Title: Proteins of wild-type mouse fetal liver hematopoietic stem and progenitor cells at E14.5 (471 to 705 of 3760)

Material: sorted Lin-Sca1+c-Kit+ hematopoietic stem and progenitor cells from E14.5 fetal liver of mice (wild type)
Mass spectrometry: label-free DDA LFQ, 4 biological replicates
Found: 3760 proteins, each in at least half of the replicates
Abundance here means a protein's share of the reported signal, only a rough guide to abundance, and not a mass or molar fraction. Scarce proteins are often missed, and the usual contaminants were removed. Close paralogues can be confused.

Zdbf2 (DBF4-type zinc finger-containing protein 2 homolog) [Q5SS00]  76 ppm
Afg2a (ATPase family gene 2 protein homolog A) [Q3UMC0]  76 ppm
Dkc1 (H/ACA ribonucleoprotein complex subunit DKC1) [Q9ESX5]  75 ppm
Dbi (Acyl-CoA-binding protein) [P31786]  75 ppm
Rpl29 (Large ribosomal subunit protein eL29) [P47915]  75 ppm
Alb (Albumin) [P07724]  74 ppm
Acsl4 (Long-chain-fatty-acid--CoA ligase 4) [Q9QUJ7]  74 ppm
Cd47 (Leukocyte surface antigen CD47) [Q61735]  73 ppm
Pnp (Purine nucleoside phosphorylase) [P23492]  73 ppm
Rpl36 (Large ribosomal subunit protein eL36) [P47964]  73 ppm
Prmt1 (Protein arginine N-methyltransferase 1) [Q9JIF0]  72 ppm
Capza2 (F-actin-capping protein subunit alpha-2) [P47754]  72 ppm
Idh3a (Isocitrate dehydrogenase [NAD] subunit alpha, mitochondrial) [Q9D6R2]  72 ppm
St13 (Hsc70-interacting protein) [Q99L47]  71 ppm
Eppk1 (Epiplakin) [Q8R0W0]  70 ppm
Akap8 (A-kinase anchor protein 8) [Q9DBR0]  69 ppm
Impdh2 (Inosine-5'-monophosphate dehydrogenase 2) [P24547]  69 ppm
Actbl2 (Beta-actin-like protein 2) [Q8BFZ3]  69 ppm
Mlec (Malectin) [Q6ZQI3]  69 ppm
Srsf1 (Serine/arginine-rich splicing factor 1) [Q6PDM2]  69 ppm
Aprt (Adenine phosphoribosyltransferase) [P08030]  69 ppm
Mms19 (MMS19 nucleotide excision repair protein homolog) [Q9D071]  69 ppm
H1-0 (Histone H1.0) [P10922]  69 ppm
Psmc1 (26S proteasome regulatory subunit 4) [P62192]  69 ppm
Msh2 (DNA mismatch repair protein Msh2) [P43247]  68 ppm
Srsf6 (Serine/arginine-rich splicing factor 6) [Q3TWW8]  68 ppm
Dync1h1 (Cytoplasmic dynein 1 heavy chain 1) [Q9JHU4]  67 ppm
Ppid (Peptidyl-prolyl cis-trans isomerase D) [Q9CR16]  67 ppm
Vdac3 (Non-selective voltage-gated ion channel VDAC3) [Q60931]  67 ppm
Wwc2 (Protein WWC2) [Q6NXJ0]  66 ppm
Ahsa1 (Activator of 90 kDa heat shock protein ATPase homolog 1) [Q8BK64]  66 ppm
Chd4 (Chromodomain-helicase-DNA-binding protein 4) [Q6PDQ2]  65 ppm
Dpp3 (Dipeptidyl peptidase 3) [Q99KK7]  65 ppm
Csnk2a1 (Casein kinase II subunit alpha) [Q60737]  65 ppm
Lman1 (Protein ERGIC-53) [Q9D0F3]  64 ppm
Ighg1 (Ig gamma-1 chain C region secreted form) [P01868]  64 ppm
Ndufa4 (Cytochrome c oxidase subunit NDUFA4) [Q62425]  64 ppm
Snrpd1 (Small nuclear ribonucleoprotein Sm D1) [P62315]  64 ppm
Vamp3 (Vesicle-associated membrane protein 3) [P63024]  63 ppm
Tpt1 (Translationally-controlled tumor protein) [P63028]  63 ppm
Fubp1 (Far upstream element-binding protein 1) [Q91WJ8]  63 ppm
Hadh (Hydroxyacyl-coenzyme A dehydrogenase, mitochondrial) [Q61425]  63 ppm
Anxa5 (Annexin A5) [P48036]  62 ppm
Srp68 (Signal recognition particle subunit SRP68) [Q8BMA6]  62 ppm
H2az2/H2az1 (Histone H2A.V) [Q3THW5]  62 ppm
Hmgcl (Hydroxymethylglutaryl-CoA lyase, mitochondrial) [P38060]  61 ppm
Btf3 (Transcription factor BTF3) [Q64152]  61 ppm
Eif3d (Eukaryotic translation initiation factor 3 subunit D) [O70194]  60 ppm
Hat1 (Histone acetyltransferase type B catalytic subunit) [Q8BY71]  60 ppm
Dmgdh (Dimethylglycine dehydrogenase, mitochondrial) [Q9DBT9]  60 ppm
Atp6v1b2 (V-type proton ATPase subunit B, brain isoform) [P62814]  60 ppm
Atp6v1a (V-type proton ATPase catalytic subunit A) [P50516]  60 ppm
Mmp9 (Matrix metalloproteinase-9) [P41245]  59 ppm
Capza1 (F-actin-capping protein subunit alpha-1) [P47753]  59 ppm
Nudc (Nuclear migration protein nudC) [O35685]  58 ppm
Pck2 (Phosphoenolpyruvate carboxykinase [GTP], mitochondrial) [Q8BH04]  58 ppm
Prpf8 (Pre-mRNA-processing-splicing factor 8) [Q99PV0]  58 ppm
Mtpn (Myotrophin) [P62774]  58 ppm
Gart (Trifunctional purine biosynthetic protein adenosine-3) [Q64737]  58 ppm
Fbll1 (RNA 2'-O-methyltransferase FBLL1) [Q80WS3]  58 ppm
Psme3 (Proteasome activator complex subunit 3) [P61290]  58 ppm
Cnbp (CCHC-type zinc finger nucleic acid binding protein) [P53996]  57 ppm
Ctsd (Cathepsin D) [P18242]  57 ppm
Rps24 (Small ribosomal subunit protein eS24) [P62849]  57 ppm
Eif3h (Eukaryotic translation initiation factor 3 subunit H) [Q91WK2]  57 ppm
Snrpa1 (U2 small nuclear ribonucleoprotein A') [P57784]  57 ppm
Esd (S-formylglutathione hydrolase) [Q9R0P3]  57 ppm
Atp6v1g1 (V-type proton ATPase subunit G 1) [Q9CR51]  56 ppm
Psip1 (PC4 and SFRS1-interacting protein) [Q99JF8]  56 ppm
Gtf2i (General transcription factor II-I) [Q9ESZ8]  56 ppm
Map2k2 (Dual specificity mitogen-activated protein kinase kinase 2) [Q63932]  56 ppm
Rps29 (Small ribosomal subunit protein uS14) [P62274]  56 ppm
Psmd7 (26S proteasome non-ATPase regulatory subunit 7) [P26516]  56 ppm
Eif2s3x (Eukaryotic translation initiation factor 2 subunit 3, X-linked) [Q9Z0N1]  56 ppm
Niban1 (Protein Niban 1) [Q3UW53]  54 ppm
Mat2a (S-adenosylmethionine synthase isoform type-2) [Q3THS6]  54 ppm
Aldh18a1 (Delta-1-pyrroline-5-carboxylate synthase) [Q9Z110]  54 ppm
Psma5 (Proteasome subunit alpha type-5) [Q9Z2U1]  54 ppm
Xpo1 (Exportin-1) [Q6P5F9]  54 ppm
Snx2 (Sorting nexin-2) [Q9CWK8]  54 ppm
Hmga1 (High mobility group protein HMG-I/HMG-Y) [P17095]  54 ppm
Ppp1r7 (Protein phosphatase 1 regulatory subunit 7) [Q3UM45]  53 ppm
Tomm22 (Mitochondrial import receptor subunit TOM22 homolog) [Q9CPQ3]  53 ppm
Sf3b3 (Splicing factor 3B subunit 3) [Q921M3]  53 ppm
Trappc13 (Trafficking protein particle complex subunit 13) [Q3TIR1]  53 ppm
Psmb3 (Proteasome subunit beta type-3) [Q9R1P1]  53 ppm
Sf3a1 (Splicing factor 3A subunit 1) [Q8K4Z5]  53 ppm
Rab2a (Ras-related protein Rab-2A) [P53994]  51 ppm
Psmd3 (26S proteasome non-ATPase regulatory subunit 3) [P14685]  51 ppm
Psmb1 (Proteasome subunit beta type-1) [O09061]  51 ppm
Ube2l3 (Ubiquitin-conjugating enzyme E2 L3) [P68037]  51 ppm
Pfkl (ATP-dependent 6-phosphofructokinase, liver type) [P12382]  51 ppm
Srm (Spermidine synthase) [Q64674]  51 ppm
Rdx (Radixin) [P26043]  50 ppm
Eftud2 (116 kDa U5 small nuclear ribonucleoprotein component) [O08810]  50 ppm
Glrx5 (Glutaredoxin-related protein 5, mitochondrial) [Q80Y14]  50 ppm
Limd2 (LIM domain-containing protein 2) [Q8BGB5]  50 ppm
Tmed2 (Transmembrane emp24 domain-containing protein 2) [Q9R0Q3]  50 ppm
Pdcd5 (Programmed cell death protein 5) [P56812]  49 ppm
Rab11b/Rab11a (Ras-related protein Rab-11B) [P46638]  49 ppm
Myo7a (Unconventional myosin-VIIa) [P97479]  49 ppm
Prkcsh (Glucosidase 2 subunit beta) [O08795]  49 ppm
Kars1 (Lysine--tRNA ligase) [Q99MN1]  49 ppm
Casq1 (Calsequestrin-1) [O09165]  49 ppm
Rpl34 (Large ribosomal subunit protein eL34) [Q9D1R9]  49 ppm
Galk1 (Galactokinase) [Q9R0N0]  49 ppm
Ndufa8 (NADH dehydrogenase [ubiquinone] 1 alpha subcomplex subunit 8) [Q9DCJ5]  48 ppm
Scamp3 (Secretory carrier-associated membrane protein 3) [O35609]  48 ppm
Nsfl1c (NSFL1 cofactor p47) [Q9CZ44]  48 ppm
Dhfr (Dihydrofolate reductase) [P00375]  48 ppm
Pign (GPI ethanolamine phosphate transferase 1) [Q9R1S3]  47 ppm
U2af2 (Splicing factor U2AF 65 kDa subunit) [P26369]  47 ppm
Lgals9 (Galectin-9) [O08573]  47 ppm
Pycard (Apoptosis-associated speck-like protein containing a CARD) [Q9EPB4]  47 ppm
Mtco2 (Cytochrome c oxidase subunit 2) [P00405]  47 ppm
Rexo1 (RNA exonuclease 1 homolog) [Q7TT28]  47 ppm
Pds5a (Sister chromatid cohesion protein PDS5 homolog A) [Q6A026]  46 ppm
Smc3 (Structural maintenance of chromosomes protein 3) [Q9CW03]  46 ppm
Arpc1b (Actin-related protein 2/3 complex subunit 1B) [Q9WV32]  46 ppm
Stk26 (Serine/threonine-protein kinase 26) [Q99JT2]  46 ppm
Isoc2a (Isochorismatase domain-containing protein 2A) [P85094]  46 ppm
Atp5f1e (ATP synthase F(1) complex subunit epsilon, mitochondrial) [P56382]  46 ppm
Hp (Haptoglobin) [Q61646]  46 ppm
Psmd12 (26S proteasome non-ATPase regulatory subunit 12) [Q9D8W5]  46 ppm
Atp6v1f (V-type proton ATPase subunit F) [Q9D1K2]  46 ppm
Ndufv1 (NADH dehydrogenase [ubiquinone] flavoprotein 1, mitochondrial) [Q91YT0]  45 ppm
Cdk1 (Cyclin-dependent kinase 1) [P11440]  45 ppm
Ppa1 (Inorganic pyrophosphatase) [Q9D819]  45 ppm
Lig1 (DNA ligase 1) [P37913]  45 ppm
Chtop (Chromatin target of PRMT1 protein) [Q9CY57]  45 ppm
Ltf (Lactotransferrin) [P08071]  45 ppm
Cat (Catalase) [P24270]  45 ppm
Fam162a (Protein FAM162A) [Q9D6U8]  44 ppm
Gatd3 (Glutamine amidotransferase-like class 1 domain-containing protein 3, mitochondrial) [Q9D172]  44 ppm
Cyc1 (Cytochrome c1, heme protein, mitochondrial) [Q9D0M3]  44 ppm
Rpl21 (Large ribosomal subunit protein eL21) [O09167]  44 ppm
Dnmt1 (DNA (cytosine-5)-methyltransferase 1) [P13864]  44 ppm
Ola1 (Obg-like ATPase 1) [Q9CZ30]  44 ppm
Usp5 (Ubiquitin carboxyl-terminal hydrolase 5) [P56399]  44 ppm
Cox6c (Cytochrome c oxidase subunit 6C) [Q9CPQ1]  43 ppm
Hint1 (Adenosine 5'-monophosphoramidase HINT1) [P70349]  43 ppm
Ube2k (Ubiquitin-conjugating enzyme E2 K) [P61087]  43 ppm
Vill (Villin-like protein) [Q91YD6]  43 ppm
Abce1 (ATP-binding cassette sub-family E member 1) [P61222]  43 ppm
Mmp14 (Matrix metalloproteinase-14) [P53690]  43 ppm
Dhx15 (ATP-dependent RNA helicase DHX15) [O35286]  42 ppm
Dstn (Destrin) [Q9R0P5]  42 ppm
Rab5c (Ras-related protein Rab-5C) [P35278]  42 ppm
Ahsp (Alpha-hemoglobin-stabilizing protein) [Q9CY02]  42 ppm
Abcc1 (Multidrug resistance-associated protein 1) [O35379]  42 ppm
Pdha1 (Pyruvate dehydrogenase E1 component subunit alpha, somatic form, mitochondrial) [P35486]  42 ppm
Sars1 (Serine--tRNA ligase, cytoplasmic) [P26638]  42 ppm
Sdhb (Succinate dehydrogenase [ubiquinone] iron-sulfur subunit, mitochondrial) [Q9CQA3]  42 ppm
Pzp (Pregnancy zone protein) [Q61838]  41 ppm
Safb (Scaffold attachment factor B1) [D3YXK2]  41 ppm
Prdx3 (Thioredoxin-dependent peroxide reductase, mitochondrial) [P20108]  41 ppm
Cyb5r4 (Cytochrome b5 reductase 4) [Q3TDX8]  41 ppm
Psmc2 (26S proteasome regulatory subunit 7) [P46471]  41 ppm
Ndufv2 (NADH dehydrogenase [ubiquinone] flavoprotein 2, mitochondrial) [Q9D6J6]  41 ppm
Syne2 (Nesprin-2) [Q6ZWQ0]  41 ppm
Tpm4 (Tropomyosin alpha-4 chain) [Q6IRU2]  40 ppm
Pkn2 (Serine/threonine-protein kinase N2) [Q8BWW9]  40 ppm
Arpc5 (Actin-related protein 2/3 complex subunit 5) [Q9CPW4]  40 ppm
Rnh1 (Ribonuclease inhibitor) [Q91VI7]  40 ppm
Smarca4 (SWI/SNF-related matrix-associated actin-dependent regulator of chromatin subfamily A member 4) [Q3TKT4]  40 ppm
Psat1 (Phosphoserine aminotransferase) [Q99K85]  40 ppm
Myo5b (Unconventional myosin-Vb) [P21271]  40 ppm
Atp1b3 (Sodium/potassium-transporting ATPase subunit beta-3) [P97370]  39 ppm
Nup155 (Nuclear pore complex protein Nup155) [Q99P88]  39 ppm
Ppp2r2a (Serine/threonine-protein phosphatase 2A 55 kDa regulatory subunit B alpha isoform) [Q6P1F6]  39 ppm
Nsun2 (RNA cytosine C(5)-methyltransferase NSUN2) [Q1HFZ0]  39 ppm
Myl1 (Myosin light chain 1/3, skeletal muscle isoform) [P05977]  39 ppm
Rangap1 (Ran GTPase-activating protein 1) [P46061]  39 ppm
Qars1 (Glutamine--tRNA ligase) [Q8BML9]  39 ppm
Ddb1 (DNA damage-binding protein 1) [Q3U1J4]  39 ppm
Hp1bp3 (Heterochromatin protein 1-binding protein 3) [Q3TEA8]  39 ppm
Top1 (DNA topoisomerase 1) [Q04750]  38 ppm
Snx5 (Sorting nexin-5) [Q9D8U8]  38 ppm
Dld (Dihydrolipoyl dehydrogenase, mitochondrial) [O08749]  38 ppm
Adss2 (Adenylosuccinate synthetase isozyme 2) [P46664]  38 ppm
Pgls (6-phosphogluconolactonase) [Q9CQ60]  38 ppm
Rbsn (Rabenosyn-5) [Q80Y56]  38 ppm
Fkbp1a (Peptidyl-prolyl cis-trans isomerase FKBP1A) [P26883]  38 ppm
Bcas2 (Pre-mRNA-splicing factor SPF27) [Q9D287]  38 ppm
Nucb1 (Nucleobindin-1) [Q02819]  38 ppm
Mapk1 (Mitogen-activated protein kinase 1) [P63085]  38 ppm
Kdm2b (Lysine-specific demethylase 2B) [Q6P1G2]  38 ppm
Uqcrb (Cytochrome b-c1 complex subunit 7) [Q9D855]  37 ppm
Ppp5c (Serine/threonine-protein phosphatase 5) [Q60676]  37 ppm
Hprt1 (Hypoxanthine-guanine phosphoribosyltransferase) [P00493]  37 ppm
Srrm2 (Serine/arginine repetitive matrix protein 2) [Q8BTI8]  37 ppm
Setd2 (Histone-lysine N-methyltransferase SETD2) [E9Q5F9]  37 ppm
Srsf5 (Serine/arginine-rich splicing factor 5) [O35326]  37 ppm
Itpr2 (Inositol 1,4,5-trisphosphate-gated calcium channel ITPR2) [Q9Z329]  37 ppm
Rtcb (RNA-splicing ligase RtcB homolog) [Q99LF4]  37 ppm
Arpc2 (Actin-related protein 2/3 complex subunit 2) [Q9CVB6]  36 ppm
Naxe (NAD(P)H-hydrate epimerase) [Q8K4Z3]  36 ppm
Ndufs3 (NADH dehydrogenase [ubiquinone] iron-sulfur protein 3, mitochondrial) [Q9DCT2]  36 ppm
Copb1 (Coatomer subunit beta) [Q9JIF7]  36 ppm
Tgm2 (Protein-glutamine gamma-glutamyltransferase 2) [P21981]  36 ppm
Hmgb3 (High mobility group protein B3) [O54879]  36 ppm
Eif5 (Eukaryotic translation initiation factor 5) [P59325]  36 ppm
Psmc4 (26S proteasome regulatory subunit 6B) [P54775]  36 ppm
Bcap31 (B-cell receptor-associated protein 31) [Q61335]  36 ppm
Odf2 (Outer dense fiber protein 2) [A3KGV1]  35 ppm
Hsd17b12 (Very-long-chain 3-oxoacyl-CoA reductase) [O70503]  35 ppm
Ogdh (2-oxoglutarate dehydrogenase complex component E1) [Q60597]  35 ppm
Eif5b (Eukaryotic translation initiation factor 5B) [Q05D44]  35 ppm
Smarca5 (SWI/SNF-related matrix-associated actin-dependent regulator of chromatin subfamily A member 5) [Q91ZW3]  35 ppm
Dpysl2 (Dihydropyrimidinase-related protein 2) [O08553]  35 ppm
Snrpc (U1 small nuclear ribonucleoprotein C) [Q62241]  35 ppm
Vcl (Vinculin) [Q64727]  35 ppm
Eif3g (Eukaryotic translation initiation factor 3 subunit G) [Q9Z1D1]  35 ppm
Sf3b6 (Splicing factor 3B subunit 6) [P59708]  34 ppm
Psmd1 (26S proteasome non-ATPase regulatory subunit 1) [Q3TXS7]  34 ppm
Etf1 (Eukaryotic peptide chain release factor subunit 1) [Q8BWY3]  34 ppm
Snrpe (Small nuclear ribonucleoprotein E) [P62305]  34 ppm
Polr2i (DNA-directed RNA polymerase II subunit RPB9) [P60898]  34 ppm
Mtdh (Protein LYRIC) [Q80WJ7]  34 ppm
Matn1 (Matrilin-1) [P51942]  34 ppm
Psma2 (Proteasome subunit alpha type-2) [P49722]  34 ppm
Wars1 (Tryptophan--tRNA ligase, cytoplasmic) [P32921]  34 ppm
Ilf3 (Interleukin enhancer-binding factor 3) [Q9Z1X4]  34 ppm
Nolc1 (Nucleolar and coiled-body phosphoprotein 1) [E9Q5C9]  34 ppm
Txnrd1 (Thioredoxin reductase 1, cytoplasmic) [Q9JMH6]  34 ppm
Eif3m (Eukaryotic translation initiation factor 3 subunit M) [Q99JX4]  33 ppm
Lsm2 (U6 snRNA-associated Sm-like protein LSm2) [O35900]  33 ppm
Ssr4 (Translocon-associated protein subunit delta) [Q62186]  33 ppm
Actl6a (Actin-like protein 6A) [Q9Z2N8]  33 ppm
Ndufa9 (NADH dehydrogenase [ubiquinone] 1 alpha subcomplex subunit 9, mitochondrial) [Q9DC69]  33 ppm
Rab6a (Ras-related protein Rab-6A) [P35279]  33 ppm
Kpna4 (Importin subunit alpha-3) [O35343]  33 ppm
Tgtp2 (T-cell-specific guanine nucleotide triphosphate-binding protein 2) [Q3T9E4]  32 ppm
Txnl1 (Thioredoxin-like protein 1) [Q8CDN6]  32 ppm
Stoml2 (Stomatin-like protein 2, mitochondrial) [Q99JB2]  32 ppm